# Protein content of human motor cortex (BA4) from juvenile Huntington's disease and control brains (rows 1–321 of 3536)

Post-mortem tissue from Brodmann area 4, the primary motor cortex, was taken from people who had juvenile Huntington's disease and from age-matched controls, and analysed by label-free shotgun proteomics. Juvenile Huntington's disease is the early-onset form of the disorder, caused by a long CAG repeat expansion in the huntingtin gene. This page pools all of the samples to show which proteins are most abundant in this cortical region.

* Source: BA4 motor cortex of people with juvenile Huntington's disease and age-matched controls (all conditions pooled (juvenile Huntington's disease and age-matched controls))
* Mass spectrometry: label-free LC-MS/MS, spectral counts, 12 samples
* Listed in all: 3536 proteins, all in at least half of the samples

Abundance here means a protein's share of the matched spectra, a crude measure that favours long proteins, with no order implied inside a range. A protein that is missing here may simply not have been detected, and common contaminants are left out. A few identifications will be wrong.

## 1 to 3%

| Gene | Description |
| --- | --- |
| SPTBN1 | Spectrin beta chain, non-erythrocytic 1 |

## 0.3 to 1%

| Symbol | Protein |
| --- | --- |
| ACO2 | Aconitate hydratase, mitochondrial |
| ACTN1 | Alpha-actinin-1 |
| ALDOA | Fructose-bisphosphate aldolase A |
| ATP5F1A | ATP synthase F(1) complex subunit alpha, mitochondrial |
| ATP5F1B | ATP synthase F(1) complex subunit beta, mitochondrial |
| BSN | Protein bassoon |
| CKB | Creatine kinase B-type |
| CLTC | Clathrin heavy chain 1 |
| CNP | 2',3'-cyclic-nucleotide 3'-phosphodiesterase |
| CNTN1 | Contactin-1 |
| DPYSL2 | Dihydropyrimidinase-related protein 2 |
| DYNC1H1 | Cytoplasmic dynein 1 heavy chain 1 |
| ENO1 | Alpha-enolase |
| GAPDH | Glyceraldehyde-3-phosphate dehydrogenase |
| GFAP | Glial fibrillary acidic protein |
| HK1 | Hexokinase-1 |
| HSP90AA1 | Heat shock protein HSP 90-alpha |
| HSPD1 | 60 kDa heat shock protein, mitochondrial |
| MAP1B | Microtubule-associated protein 1B |
| MAP2 | Microtubule-associated protein 2 |
| NEFL | Neurofilament light polypeptide |
| PLEC | Plectin |
| STXBP1 | Syntaxin-binding protein 1 |
| SYN1 | Synapsin-1 |

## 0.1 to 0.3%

| Gene | Protein name |
| --- | --- |
| A2M | Alpha-2-macroglobulin |
| AARS1 | Alanine--tRNA ligase, cytoplasmic |
| ABAT | 4-aminobutyrate aminotransferase, mitochondrial |
| ACTN4 | Alpha-actinin-4 |
| ADD2 | Beta-adducin |
| AHNAK | Neuroblast differentiation-associated protein AHNAK |
| AKAP12 | A-kinase anchor protein 12 |
| ALB | Albumin |
| ALDH2 | Aldehyde dehydrogenase, mitochondrial |
| ALDH6A1 | Methylmalonate-semialdehyde/malonate-semialdehyde dehydrogenase [acylating], mitochondrial |
| ALDOC | Fructose-bisphosphate aldolase C |
| AMPH | Amphiphysin |
| AP2A1 | AP-2 complex subunit alpha-1 |
| AP2M1 | AP-2 complex subunit mu |
| ARF3 | ADP-ribosylation factor 3 |
| ATP1A1 | Sodium/potassium-transporting ATPase subunit alpha-1 |
| ATP1B1 | Sodium/potassium-transporting ATPase subunit beta-1 |
| ATP2A2 | Sarcoplasmic/endoplasmic reticulum calcium ATPase 2 |
| ATP2B1 | Plasma membrane calcium-transporting ATPase 1 |
| ATP6V0A1 | V-type proton ATPase 116 kDa subunit a 1 |
| ATP6V1A | V-type proton ATPase catalytic subunit A |
| ATP6V1B2 | V-type proton ATPase subunit B, brain isoform |
| ATP6V1C1 | V-type proton ATPase subunit C 1 |
| BASP1 | Brain acid soluble protein 1 |
| BCAN | Brevican core protein |
| BIN1 | Myc box-dependent-interacting protein 1 |
| CA2 | Carbonic anhydrase 2 |
| CADPS | Calcium-dependent secretion activator 1 |
| CALM1/CALM2/CALM3 | Calmodulin-1 |
| CAMK2A | Calcium/calmodulin-dependent protein kinase type II subunit alpha |
| CAMK2B | Calcium/calmodulin-dependent protein kinase type II subunit beta |
| CANX | Calnexin |
| CBR1 | Carbonyl reductase [NADPH] 1 |
| CCT2 | T-complex protein 1 subunit beta |
| CFL1 | Cofilin-1 |
| CKMT1A | Creatine kinase U-type, mitochondrial |
| CNDP2 | Cytosolic non-specific dipeptidase |
| CNTNAP1 | Contactin-associated protein 1 |
| CRMP1 | Dihydropyrimidinase-related protein 1 |
| CS | Citrate synthase, mitochondrial |
| CTNNA2 | Catenin alpha-2 |
| CTNNB1 | Catenin beta-1 |
| DCTN1 | Dynactin subunit 1 |
| DDAH1 | N(G),N(G)-dimethylarginine dimethylaminohydrolase 1 |
| DLAT | Dihydrolipoyllysine-residue acetyltransferase component of pyruvate dehydrogenase complex, mitochondrial |
| DLG4 | Disks large homolog 4 |
| DNM1L | Dynamin-1-like protein |
| DNM3 | Dynamin-3 |
| DPYSL3 | Dihydropyrimidinase-related protein 3 |
| EEF1A1 | Elongation factor 1-alpha 1 |
| EEF2 | Elongation factor 2 |
| EHD3 | EH domain-containing protein 3 |
| ENO2 | Gamma-enolase |
| FASN | Fatty acid synthase |
| FH | Fumarate hydratase, mitochondrial |
| FLNA | Filamin-A |
| FSCN1 | Fascin |
| GAP43 | Neuromodulin |
| GDA | Guanine deaminase |
| GDI1 | Rab GDP dissociation inhibitor alpha |
| GLS | Glutaminase kidney isoform, mitochondrial |
| GLUD1 | Glutamate dehydrogenase 1, mitochondrial |
| GLUL | Glutamine synthetase |
| GNAI2 | Guanine nucleotide-binding protein G(i) subunit alpha-2 |
| GNAO1 | Guanine nucleotide-binding protein G(o) subunit alpha |
| GNB1 | Guanine nucleotide-binding protein G(I)/G(S)/G(T) subunit beta-1 |
| GOT1 | Aspartate aminotransferase, cytoplasmic |
| GOT2 | Aspartate aminotransferase, mitochondrial |
| H2BC12/H2BC4 | Histone H2B type 1-K |
| HADHA | Trifunctional enzyme subunit alpha, mitochondrial |
| HNRNPA2B1 | Heterogeneous nuclear ribonucleoproteins A2/B1 |
| HSP90AB1 | Heat shock protein HSP 90-beta |
| HSP90B1 | Endoplasmin |
| HSPA12A | Heat shock 70 kDa protein 12A |
| HSPA1A/HSPA1B | Heat shock 70 kDa protein 1A |
| HSPA4 | Heat shock 70 kDa protein 4 |
| HSPA5 | Endoplasmic reticulum chaperone BiP |
| HSPA9 | Stress-70 protein, mitochondrial |
| HSPH1 | Heat shock protein 105 kDa |
| IDH2 | Isocitrate dehydrogenase [NADP], mitochondrial |
| IGSF8 | Immunoglobulin superfamily member 8 |
| INA | Alpha-internexin |
| L1CAM | Neural cell adhesion molecule L1 |
| LDHA | L-lactate dehydrogenase A chain |
| LDHB | L-lactate dehydrogenase B chain |
| LRPPRC | Leucine-rich PPR motif-containing protein, mitochondrial |
| MAP6 | Microtubule-associated protein 6 |
| MAPK1 | Mitogen-activated protein kinase 1 |
| MAPT | Microtubule-associated protein tau |
| MBP | Myelin basic protein |
| MDH1 | Malate dehydrogenase, cytoplasmic |
| MDH2 | Malate dehydrogenase, mitochondrial |
| MYH10 | Myosin-10 |
| MYH9 | Myosin-9 |
| MYO18A | Unconventional myosin-XVIIIa |
| NAPB | Beta-soluble NSF attachment protein |
| NCAM1 | Neural cell adhesion molecule 1 |
| NCAM2 | Neural cell adhesion molecule 2 |
| NCDN | Neurochondrin |
| NCKAP1 | Nck-associated protein 1 |
| NEFH | Neurofilament heavy polypeptide |
| NNT | NAD(P) transhydrogenase, mitochondrial |
| NPEPPS | Puromycin-sensitive aminopeptidase |
| NRCAM | Neuronal cell adhesion molecule |
| NSF | Vesicle-fusing ATPase |
| OPA1 | Dynamin-like GTPase OPA1, mitochondrial |
| PACSIN1 | Protein kinase C and casein kinase substrate in neurons protein 1 |
| PALM | Paralemmin-1 |
| PARK7 | Parkinson disease protein 7 |
| PC | Pyruvate carboxylase, mitochondrial |
| PDHA1 | Pyruvate dehydrogenase E1 component subunit alpha, somatic form, mitochondrial |
| PDHB | Pyruvate dehydrogenase E1 component subunit beta, mitochondrial |
| PDIA3 | Protein disulfide-isomerase A3 |
| PEBP1 | Phosphatidylethanolamine-binding protein 1 |
| PFKM | ATP-dependent 6-phosphofructokinase, muscle type |
| PFKP | ATP-dependent 6-phosphofructokinase, platelet type |
| PGAM1 | Phosphoglycerate mutase 1 |
| PGK1 | Phosphoglycerate kinase 1 |
| PPIA | Peptidyl-prolyl cis-trans isomerase A |
| PPP3CA | Protein phosphatase 3 catalytic subunit alpha |
| PRDX6 | Peroxiredoxin-6 |
| PYGB | Glycogen phosphorylase, brain form |
| RTN1 | Reticulon-1 |
| RTN4 | Reticulon-4 |
| SCRN1 | Secernin-1 |
| SEPT5 | HCG2002594, isoform CRA_c |
| SH3GL2 | Endophilin-A1 |
| SIRPA | Tyrosine-protein phosphatase non-receptor type substrate 1 |
| SLC1A2 | Excitatory amino acid transporter 2 |
| SLC25A12 | Electrogenic aspartate/glutamate antiporter SLC25A12, mitochondrial |
| SLC25A6 | ADP/ATP translocase 3 |
| SNAP25 | Synaptosomal-associated protein 25 |
| SNAP91 | Clathrin coat assembly protein AP180 |
| SPTBN2 | Spectrin beta chain, non-erythrocytic 2 |
| STX1A | Syntaxin-1A |
| STX1B | Syntaxin-1B |
| SYN2 | Synapsin-2 |
| SYNGAP1 | Ras/Rap GTPase-activating protein SynGAP |
| SYNJ1 | Synaptojanin-1 |
| SYT1 | Synaptotagmin-1 |
| TF | Serotransferrin |
| TLN2 | Talin-2 |
| TNR | Tenascin-R |
| TOMM70 | Mitochondrial import receptor subunit TOM70 |
| TPI1 | Triosephosphate isomerase |
| TUBB2A | Tubulin beta-2A chain |
| TUBB4A | Tubulin beta-4A chain |
| TUFM | Elongation factor Tu, mitochondrial |
| UBA1 | Ubiquitin-like modifier-activating enzyme 1 |
| UCHL1 | Ubiquitin carboxyl-terminal hydrolase isozyme L1 |
| UQCRC1 | Cytochrome b-c1 complex subunit 1, mitochondrial |
| UQCRC2 | Cytochrome b-c1 complex subunit 2, mitochondrial |
| USP5 | Ubiquitin carboxyl-terminal hydrolase 5 |
| VCP | Transitional endoplasmic reticulum ATPase |
| VDAC1 | Non-selective voltage-gated ion channel VDAC1 |
| VIM | Vimentin |
| VPS35 | Vacuolar protein sorting-associated protein 35 |
| VSNL1 | Visinin-like protein 1 |
| YWHAE | 14-3-3 protein epsilon |
| YWHAG | 14-3-3 protein gamma |
| YWHAZ | 14-3-3 protein zeta/delta |

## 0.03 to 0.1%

| Gene | Name |
| --- | --- |
| AAK1 | AP2-associated protein kinase 1 |
| ACAT1 | Acetyl-CoA acetyltransferase, mitochondrial |
| ACLY | ATP-citrate synthase |
| ACTN2 | Alpha-actinin-2 |
| ACTR1A | Alpha-centractin |
| ADD3 | Gamma-adducin |
| AHCYL1 | S-adenosylhomocysteine hydrolase-like protein 1 |
| ALDH1L1 | Cytosolic 10-formyltetrahydrofolate dehydrogenase |
| ALDH4A1 | Delta-1-pyrroline-5-carboxylate dehydrogenase, mitochondrial |
| ALDH5A1 | Succinate-semialdehyde dehydrogenase, mitochondrial |
| ALDH9A1 | 4-trimethylaminobutyraldehyde dehydrogenase |
| ANXA5 | Annexin A5 |
| ANXA6 | Annexin A6 |
| ATIC | Bifunctional purine biosynthesis protein ATIC |
| ATL1 | Atlastin-1 |
| ATP2B4 | Plasma membrane calcium-transporting ATPase 4 |
| ATP5PD | ATP synthase peripheral stalk subunit d, mitochondrial |
| ATP5PO | ATP synthase peripheral stalk subunit OSCP, mitochondrial |
| ATP6V1H | V-type proton ATPase subunit H |
| C3 | Complement C3 |
| CACNA2D1 | Voltage-dependent calcium channel subunit alpha-2/delta-1 |
| CADM3 | Cell adhesion molecule 3 |
| CALR | Calreticulin |
| CAMKV | CaM kinase-like vesicle-associated protein |
| CAP1 | Adenylyl cyclase-associated protein 1 |
| CAP2 | Adenylyl cyclase-associated protein 2 |
| CCT3 | T-complex protein 1 subunit gamma |
| CCT4 | T-complex protein 1 subunit delta |
| CCT6A | T-complex protein 1 subunit zeta |
| CCT7 | T-complex protein 1 subunit eta |
| CCT8 | T-complex protein 1 subunit theta |
| CKAP5 | Cytoskeleton-associated protein 5 |
| CNTNAP2 | Contactin-associated protein-like 2 |
| CRYM | Ketimine reductase mu-crystallin |
| CTSD | Cathepsin D |
| CYCS | Cytochrome c |
| DBN1 | Drebrin |
| DCTN2 | Dynactin subunit 2 |
| DLG2 | Disks large homolog 2 |
| DNAJC6 | Auxilin |
| DPYSL4 | Dihydropyrimidinase-related protein 4 |
| DPYSL5 | Dihydropyrimidinase-related protein 5 |
| DST | Dystonin |
| EEF1A2 | Elongation factor 1-alpha 2 |
| EIF4A2 | Eukaryotic initiation factor 4A-II |
| EZR | Ezrin |
| FARSA | Phenylalanine--tRNA ligase alpha subunit |
| FARSB | Phenylalanine--tRNA ligase beta subunit |
| FLOT2 | Flotillin-2 |
| FTH1 | Ferritin heavy chain |
| GDI2 | Rab GDP dissociation inhibitor beta |
| GPD2 | Glycerol-3-phosphate dehydrogenase, mitochondrial |
| H4C1 | Histone H4 |
| HADHB | Trifunctional enzyme subunit beta, mitochondrial |
| HINT1 | Adenosine 5'-monophosphoramidase HINT1 |
| HNRNPK | Heterogeneous nuclear ribonucleoprotein K |
| HPRT1 | Hypoxanthine-guanine phosphoribosyltransferase |
| HSPA2 | Heat shock-related 70 kDa protein 2 |
| HSPA8 | Heat shock cognate 71 kDa protein |
| ICAM5 | Intercellular adhesion molecule 5 |
| IDH3A | Isocitrate dehydrogenase [NAD] subunit alpha, mitochondrial |
| IDH3B | Isocitrate dehydrogenase [NAD] subunit beta, mitochondrial |
| KPNB1 | Importin subunit beta-1 |
| LETM1 | Mitochondrial proton/calcium exchanger protein |
| MAG | Myelin-associated glycoprotein |
| MAOB | Amine oxidase [flavin-containing] B |
| MAP2K1 | Dual specificity mitogen-activated protein kinase kinase 1 |
| MAPRE2 | Microtubule-associated protein RP/EB family member 2 |
| MARCKS | Myristoylated alanine-rich C-kinase substrate |
| MATR3 | Matrin-3 |
| NCAN | Neurocan core protein |
| NDUFA9 | NADH dehydrogenase [ubiquinone] 1 alpha subcomplex subunit 9, mitochondrial |
| NDUFS2 | NADH dehydrogenase [ubiquinone] iron-sulfur protein 2, mitochondrial |
| NDUFV1 | NADH dehydrogenase [ubiquinone] flavoprotein 1, mitochondrial |
| NIPSNAP1 | Protein NipSnap homolog 1 |
| NME1-NME2 | Nucleoside diphosphate kinase |
| OLA1 | Obg-like ATPase 1 |
| OXCT1 | Succinyl-CoA:3-ketoacid coenzyme A transferase 1, mitochondrial |
| P4HB | Protein disulfide-isomerase |
| PAK1 | Serine/threonine-protein kinase PAK 1 |
| PCLO | Protein piccolo |
| PCMT1 | Protein-L-isoaspartate(D-aspartate) O-methyltransferase |
| PDCD6IP | Programmed cell death 6-interacting protein |
| PDE2A | cGMP-dependent 3',5'-cyclic phosphodiesterase |
| PFKL | ATP-dependent 6-phosphofructokinase, liver type |
| PGM1 | Phosphoglucomutase-1 |
| PGM2L1 | Glucose 1,6-bisphosphate synthase |
| PHB1 | Prohibitin 1 |
| PHB2 | Prohibitin-2 |
| PHF24 | PHD finger protein 24 |
| PHGDH | D-3-phosphoglycerate dehydrogenase |
| PKM | Pyruvate kinase PKM |
| PLP1 | Myelin proteolipid protein |
| PPA1 | Inorganic pyrophosphatase |
| PRDX1 | Peroxiredoxin-1 |
| PRDX2 | Peroxiredoxin-2 |
| PRKCB | Protein kinase C beta type |
| PRKCG | Protein kinase C gamma type |
| PSAT1 | Phosphoserine aminotransferase |
| PSD3 | PH and SEC7 domain-containing protein 3 |
| PSMD2 | 26S proteasome non-ATPase regulatory subunit 2 |
| PTPRZ1 | Receptor-type tyrosine-protein phosphatase zeta |
| PYGM | Glycogen phosphorylase, muscle form |
| QDPR | Dihydropteridine reductase |
| RAB1A | Ras-related protein Rab-1A |
| RAP1GDS1 | Rap1 GTPase-GDP dissociation stimulator 1 |
| RTN3 | Reticulon-3 |
| SBF1 | Myotubularin-related protein 5 |
| SELENBP1 | Methanethiol oxidase |
| SEPTIN11 | Septin-11 |
| SEPTIN2 | Septin-2 |
| SEPTIN3 | Neuronal-specific septin-3 |
| SEPTIN9 | Septin-9 |
| SGIP1 | SH3-containing GRB2-like protein 3-interacting protein 1 |
| SHANK3 | SH3 and multiple ankyrin repeat domains protein 3 |
| SIRT2 | NAD-dependent protein deacetylase sirtuin-2 |
| SLC12A5 | Solute carrier family 12 member 5 |
| SLC1A3 | Excitatory amino acid transporter 1 |
| SLC25A11 | Mitochondrial 2-oxoglutarate/malate carrier protein |
| SLC3A2 | Amino acid transporter heavy chain SLC3A2 |
| SOD1 | Superoxide dismutase [Cu-Zn] |
| SOD2 | Superoxide dismutase [Mn], mitochondrial |
| STIP1 | Stress-induced-phosphoprotein 1 |
| SUCLA2 | Succinate--CoA ligase [ADP-forming] subunit beta, mitochondrial |
| SV2A | Synaptic vesicle glycoprotein 2A |
| SYNPO | Synaptopodin |
| SYP | Synaptophysin |
| TAGLN3 | Transgelin-3 |
| TCP1 | T-complex protein 1 subunit alpha |
| TLN1 | Talin-1 |
| TMOD2 | Tropomodulin-2 |
| TRIM2 | Tripartite motif-containing protein 2 |
| UGP2 | UTP--glucose-1-phosphate uridylyltransferase |
| VAMP2 | Vesicle-associated membrane protein 2 |
| WDR1 | WD repeat-containing protein 1 |

Neuronal cytoskeletal and synaptic proteins such as spectrin, MAP2, neurofilament light chain, synapsin-1, bassoon and syntaxin-binding protein 1 rank near the top, alongside glycolytic and mitochondrial energy enzymes. Glial markers are also prominent, including GFAP from astrocytes and CNP and myelin basic protein from myelin.